# Zymomonas mobilis ZMO0139 Aminoglycoside phosphotransferase

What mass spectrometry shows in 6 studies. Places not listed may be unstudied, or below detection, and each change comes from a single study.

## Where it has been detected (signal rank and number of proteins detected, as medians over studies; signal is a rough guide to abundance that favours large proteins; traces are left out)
cultured cells | rank 850 of 1500 (6 studies, 680 to 910)

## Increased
cellobiose-adapted growth vs glucose growth — extracellular fraction (culture supernatant) of Zymomonas mobilis ZM4 expressing Caulobacter crescentus glycosyl hydrolase GH3 — 2x (n=3)
0.15 M isobutanol vs untreated minimal medium — Zymomonas mobilis ZM4 cultures grown anaerobically — 1.6x (n=4)